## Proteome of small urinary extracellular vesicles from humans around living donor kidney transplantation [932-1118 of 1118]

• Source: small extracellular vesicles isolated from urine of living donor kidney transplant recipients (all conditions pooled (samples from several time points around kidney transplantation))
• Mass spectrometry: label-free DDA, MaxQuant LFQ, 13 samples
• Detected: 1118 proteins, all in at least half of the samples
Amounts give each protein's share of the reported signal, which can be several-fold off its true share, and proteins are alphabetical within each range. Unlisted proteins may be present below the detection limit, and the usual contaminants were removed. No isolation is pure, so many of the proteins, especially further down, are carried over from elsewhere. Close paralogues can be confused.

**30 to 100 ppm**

| gene | description | usual location |
| --- | --- | --- |
| ACLY | ATP-citrate synthase | cytoplasm and cytosol |
| AHCYL2 | Adenosylhomocysteinase 3 | cytoplasm and microsome |
| ALDH7A1 | Alpha-aminoadipic semialdehyde dehydrogenase | cytoplasm and cytosol |
| AXL | Tyrosine-protein kinase receptor UFO | cell membrane |
| CCT3 | T-complex protein 1 subunit gamma | cytoplasm |
| CCT4 | T-complex protein 1 subunit delta | cytoplasm and melanosome |
| CCT8 | T-complex protein 1 subunit theta | cytoplasm and cytoskeleton |
| CMPK1 | UMP-CMP kinase | nucleus and cytoplasm |
| COPB2 | Coatomer subunit beta' | cytoplasm and cytosol |
| CST6 | Cystatin-M | secreted |
| DBNL | Drebrin-like protein | cytoplasm and cytoskeleton |
| EML2 | Echinoderm microtubule-associated protein-like 2 | cytoplasm and cytoskeleton |
| ITGB5 | Integrin beta-5 | cell membrane |
| ITGB8 | Integrin beta-8 | cell membrane |
| LCN2 | Neutrophil gelatinase-associated lipocalin | secreted and cytoplasmic granule lumen |
| MGAT5 | Alpha-1,6-mannosylglycoprotein 6-beta-N-acetylglucosaminyltransferase A | Golgi and secreted |
| MLPH | Melanophilin | cytoplasm |
| MYL12A/MYL12B | Myosin regulatory light chain 12A |  |
| PGAP6 | Post-GPI attachment to proteins factor 6 | cell membrane and lysosome |
| PIN1 | Peptidyl-prolyl cis-trans isomerase NIMA-interacting 1 | nucleus and cytoplasm |
| PRKCZ | Protein kinase C zeta type | cytoplasm and endosome |
| RAB3B | Ras-related protein Rab-3B | cell membrane and Golgi |
| RPL35 | Large ribosomal subunit protein uL29 | cytoplasm |
| RPLP0/RPLP0P6 | Large ribosomal subunit protein uL10 | nucleus and cytoplasm |
| RPS11 | Small ribosomal subunit protein uS17 | cytoplasm and nucleus |
| S100A16 | Protein S100-A16 | nucleus and nucleolus |
| TLN1 | Talin-1 | cell projection and ruffle membrane |
| TMEM106B | Transmembrane protein 106B | late endosome membrane and lysosome |
| UBE2N/UBE2NL | Ubiquitin-conjugating enzyme E2 N | nucleus and cytoplasm |
| UGDH | UDP-glucose 6-dehydrogenase |  |
| VNN1 | Pantetheinase | cell membrane |

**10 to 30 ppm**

| gene | description | usual location |
| --- | --- | --- |
| AARS1 | Alanine--tRNA ligase, cytoplasmic | cytoplasm and nucleus |
| ABI1 | Abl interactor 1 | cytoplasm and nucleus |
| ACO2 | Aconitate hydratase, mitochondrial | mitochondrion |
| AMN | Protein amnionless | apical cell membrane and cell membrane |
| ANTXR1 | Anthrax toxin receptor 1 | cell membrane and cell projection |
| AOX1 | Aldehyde oxidase | cytoplasm |
| APOC3 | Apolipoprotein C-III | secreted |
| ARHGAP1 | Rho GTPase-activating protein 1 | cytoplasm |
| ARL8B | ADP-ribosylation factor-like protein 8B | late endosome membrane and lysosome |
| ARPC1A | Actin-related protein 2/3 complex subunit 1A | cytoplasm and cytoskeleton |
| ARPC3 | Actin-related protein 2/3 complex subunit 3 | cytoplasm and cytoskeleton |
| ATP9A | Probable phospholipid-transporting ATPase IIA | early endosome membrane and recycling endosome membrane |
| BCAS1 | Breast carcinoma-amplified sequence 1 | cytoplasm |
| BST1 | ADP-ribosyl cyclase/cyclic ADP-ribose hydrolase 2 | cell membrane |
| C1QB | Complement C1q subcomponent subunit B | secreted and cell surface |
| CAB39L | Calcium-binding protein 39-like |  |
| CADM4 | Cell adhesion molecule 4 | membrane |
| CAT | Catalase | peroxisome |
| CCNY | Cyclin-Y | cell membrane and nucleus |
| CCT2 | T-complex protein 1 subunit beta | cytoplasm |
| CD46 | Membrane cofactor protein | cytoplasmic vesicle and secretory vesicle |
| CDH15 | Cadherin-15 | cell membrane |
| CDH16 | Cadherin-16 | cell membrane |
| CDHR2 | Cadherin-related family member 2 | apical cell membrane and cell projection |
| CHP1 | Calcineurin B homologous protein 1 | nucleus and cytoplasm |
| CIB1 | Calcium and integrin-binding protein 1 | membrane and cell membrane |
| CPQ | Carboxypeptidase Q | endoplasmic reticulum and Golgi |
| CRABP2 | Cellular retinoic acid-binding protein 2 | cytoplasm and endoplasmic reticulum |
| CRB3 | Protein crumbs homolog 3 | apical cell membrane and cell junction |
| CRNN | Cornulin | cytoplasm |
| CSRP1 | Cysteine and glycine-rich protein 1 | nucleus |
| CTDSPL | CTD small phosphatase-like protein | nucleus |
| CTSA | Lysosomal protective protein | lysosome |
| CTSH | Pro-cathepsin H | lysosome |
| CYRIB | CYFIP-related Rac1 interactor B | membrane and mitochondrion |
| DDX50 | ATP-dependent RNA helicase DDX50 | nucleus and nucleolus |
| DIP2B | Disco-interacting protein 2 homolog B | cell projection and dendrite |
| DNAJC5 | DnaJ homolog subfamily C member 5 | cytoplasm and cytosol |
| DOP1B | Protein DOP1B | early endosome membrane and Golgi |
| DPP3 | Dipeptidyl peptidase 3 | cytoplasm and cytosol |
| F11R | Junctional adhesion molecule A | cell junction and tight junction |
| F12 | Coagulation factor XII | secreted |
| FCN2 | Ficolin-2 | secreted |
| FN3K | Fructosamine-3-kinase |  |
| GDPD3 | Lysophospholipase D GDPD3 | membrane and cytoplasm |
| GK/GK3 | Glycerol kinase | mitochondrion and nucleus |
| GLB1 | Beta-galactosidase | lysosome and cytoplasm |
| GLG1 | Golgi apparatus protein 1 | Golgi and cytoplasm |
| GPM6A | Neuronal membrane glycoprotein M6-a | cell membrane and cell projection |
| GSR | Glutathione reductase, mitochondrial | mitochondrion and cytoplasm |
| GSS | Glutathione synthetase |  |
| GSTO1 | Glutathione S-transferase omega-1 | cytoplasm and cytosol |
| GSTT1 | Glutathione S-transferase theta-1 | cytoplasm |
| HPD | 4-hydroxyphenylpyruvate dioxygenase | cytoplasm and endoplasmic reticulum |
| HSP90AB2P | Putative heat shock protein HSP 90-beta 2 | cytoplasm |
| IGLV3-21 | Immunoglobulin lambda variable 3-21 | secreted and cell membrane |
| IGLV8-61 | Immunoglobulin lambda variable 8-61 | secreted and cell membrane |
| ILDR1 | Immunoglobulin-like domain-containing receptor 1 | cell membrane and cell junction |
| INPP5E | Phosphatidylinositol polyphosphate 5-phosphatase type IV | cytoplasm and cytoskeleton |
| ITLN1 | Intelectin-1 | cell membrane and secreted |
| KLK2 | Kallikrein-2 |  |
| KRT18 | Keratin, type I cytoskeletal 18 | nucleus and cytoplasm |
| LSR | Lipolysis-stimulated lipoprotein receptor | cell membrane and cell junction |
| MAPK1 | Mitogen-activated protein kinase 1 | cytoplasm and cytoskeleton |
| MAT2A | S-adenosylmethionine synthase isoform type-2 |  |
| MB | Myoglobin | cytoplasm and sarcoplasm |
| MBTPS1 | Membrane-bound transcription factor site-1 protease | endoplasmic reticulum and Golgi |
| MGAT1 | Alpha-1,3-mannosyl-glycoprotein 2-beta-N-acetylglucosaminyltransferase | Golgi and cytoplasm |
| MMP7 | Matrilysin | secreted and extracellular space |
| MYO1E | Unconventional myosin-Ie | cytoplasm and cytoskeleton |
| NADK2 | NAD kinase 2, mitochondrial | mitochondrion |
| NAPG | Gamma-soluble NSF attachment protein | membrane and Golgi |
| NCSTN | Nicastrin | membrane and cytoplasmic vesicle membrane |
| NIBAN1 | Protein Niban 1 | cytoplasm and membrane |
| NPR3 | Atrial natriuretic peptide receptor 3 | cell membrane |
| NQO2 | Ribosyldihydronicotinamide dehydrogenase [quinone] | cytoplasm |
| OAF | Out at first protein homolog |  |
| P4HB | Protein disulfide-isomerase | endoplasmic reticulum and melanosome |
| PAK2 | Serine/threonine-protein kinase PAK 2 | cytoplasm and nucleus |
| PAM | Peptidyl-glycine alpha-amidating monooxygenase | cytoplasmic vesicle and secretory vesicle membrane |
| PAPPA2 | Pappalysin-2 | secreted |
| PCBP2/PCBP3 | Poly(rC)-binding protein 2 | nucleus and cytoplasm |
| PCYOX1 | Prenylcysteine oxidase 1 | lysosome |
| PCYT2 | Ethanolamine-phosphate cytidylyltransferase |  |
| PDCD1LG2 | Programmed cell death 1 ligand 2 | secreted and endomembrane system |
| PELI2 | E3 ubiquitin-protein ligase pellino homolog 2 |  |
| PLA2G15 | Lysosomal phospholipase A and acyltransferase | lysosome and secreted |
| PLAT | Tissue-type plasminogen activator | secreted and extracellular space |
| PLEKHA1 | Pleckstrin homology domain-containing family A member 1 | cytoplasm and cell membrane |
| PLOD3 | Multifunctional procollagen lysine hydroxylase and glycosyltransferase LH3 | rough endoplasmic reticulum and endoplasmic reticulum |
| PLS1 | Plastin-1 | cytoplasm and cell projection |
| PLSCR3 | Phospholipid scramblase 3 | mitochondrion and nucleus |
| PON1 | Serum paraoxonase/arylesterase 1 | secreted and extracellular space |
| PRKCI | Protein kinase C iota type | cytoplasm and membrane |
| PSAT1 | Phosphoserine aminotransferase |  |
| PSMD2 | 26S proteasome non-ATPase regulatory subunit 2 |  |
| PTGR2 | Prostaglandin reductase 2 | cytoplasm |
| PTPA | Serine/threonine-protein phosphatase 2A activator | cytoplasm and nucleus |
| PTPRS | Receptor-type tyrosine-protein phosphatase S | cell membrane and cell projection |
| RAB17 | Ras-related protein Rab-17 | recycling endosome membrane and melanosome |
| RAB18 | Ras-related protein Rab-18 | endoplasmic reticulum and Golgi |
| RAB9A | Ras-related protein Rab-9A | cell membrane and endoplasmic reticulum |
| RIDA | 2-iminobutanoate/2-iminopropanoate deaminase | cytoplasm and nucleus |
| RNASE3 | Eosinophil cationic protein | secreted |
| RP2 | Protein XRP2 | cell membrane and cell projection |
| RPL23 | Large ribosomal subunit protein uL14 | cytoplasm |
| RPL29 | Large ribosomal subunit protein eL29 | cytoplasm |
| RPS16 | Small ribosomal subunit protein uS9 | cytoplasm and nucleus |
| RRAS | Ras-related protein R-Ras | cell membrane |
| SCAMP2 | Secretory carrier-associated membrane protein 2 | Golgi and recycling endosome membrane |
| SEPTIN2 | Septin-2 | cytoplasm and cytoskeleton |
| SEPTIN7 | Septin-7 | cytoplasm and chromosome |
| SERPINI1 | Neuroserpin | secreted and cytoplasmic vesicle |
| SGSH | N-sulphoglucosamine sulphohydrolase | lysosome |
| SHANK2 | SH3 and multiple ankyrin repeat domains protein 2 | apical cell membrane and cytoplasm |
| SHC1 | SHC-transforming protein 1 | cytoplasm and cell junction |
| SLC1A5 | Neutral amino acid transporter B(0) | cell membrane and melanosome |
| SLC25A6/SLC25A4 | ADP/ATP translocase 3 | mitochondrion and membrane |
| SLC28A1 | Sodium/nucleoside cotransporter 1 | cell membrane and apical cell membrane |
| SLC2A2 | Solute carrier family 2, facilitated glucose transporter member 2 | cell membrane |
| SLC34A1 | Sodium-dependent phosphate transport protein 2A | apical cell membrane and cell membrane |
| SLC7A9 | b(0,+)-type amino acid transporter 1 | apical cell membrane and cell membrane |
| SLPI | Antileukoproteinase | secreted |
| SRSF3 | Serine/arginine-rich splicing factor 3 | nucleus and cytoplasm |
| STAM2 | Signal transducing adapter molecule 2 | cytoplasm and early endosome membrane |
| STK25 | Serine/threonine-protein kinase 25 | cytoplasm and Golgi |
| SYNCRIP | Heterogeneous nuclear ribonucleoprotein Q | cytoplasm and microsome |
| SYTL1 | Synaptotagmin-like protein 1 | cell membrane |
| TAOK3 | Serine/threonine-protein kinase TAO3 | cytoplasm and cell membrane |
| TBCA | Tubulin-specific chaperone A | cytoplasm and cytoskeleton |
| TBCK | TBC domain-containing protein kinase-like protein | cytoplasm and cytoskeleton |
| TC2N | Tandem C2 domains nuclear protein | nucleus |
| TCP1 | T-complex protein 1 subunit alpha | cytoplasm and cytosol |
| THSD7A | Thrombospondin type-1 domain-containing protein 7A | cell membrane and cell projection |
| TINAGL1 | Tubulointerstitial nephritis antigen-like | secreted |
| TNXB | Tenascin-X | secreted and extracellular space |
| TOM1L1 | TOM1-like protein 1 | Golgi and endosome membrane |
| TXNDC17 | Thioredoxin domain-containing protein 17 | cytoplasm |
| TXNDC5 | Thioredoxin domain-containing protein 5 | endoplasmic reticulum |
| VDAC3 | Non-selective voltage-gated ion channel VDAC3 | mitochondrion and membrane |
| VWF | von Willebrand factor | secreted and extracellular space |
| WASHC4 | WASH complex subunit 4 | early endosome |
| ZC3HAV1 | Zinc finger CCCH-type antiviral protein 1 | cytoplasm and nucleus |

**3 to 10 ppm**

| symbol | protein name | usual location |
| --- | --- | --- |
| ACP1 | Low molecular weight phosphotyrosine protein phosphatase | cytoplasm |
| AHNAK | Neuroblast differentiation-associated protein AHNAK | nucleus |
| ARSB | Arylsulfatase B | lysosome and cell surface |
| C8A | Complement component C8 alpha chain | secreted and target cell membrane |
| C8G | Complement component C8 gamma chain | secreted and target cell membrane |
| CADM1 | Cell adhesion molecule 1 | cell membrane and synapse |
| CRK | Adapter molecule crk | cytoplasm and cell membrane |
| GLUD1/GLUD2 | Glutamate dehydrogenase 1, mitochondrial | mitochondrion and endoplasmic reticulum |
| GRTP1 | Growth hormone-regulated TBC protein 1 |  |
| ITGA1 | Integrin alpha-1 | membrane |
| PDLIM5 | PDZ and LIM domain protein 5 | postsynaptic density and presynapse |
| PLCG2 | 1-phosphatidylinositol 4,5-bisphosphate phosphodiesterase gamma-2 | membrane raft |
| SLIT2 | Slit homolog 2 protein | secreted |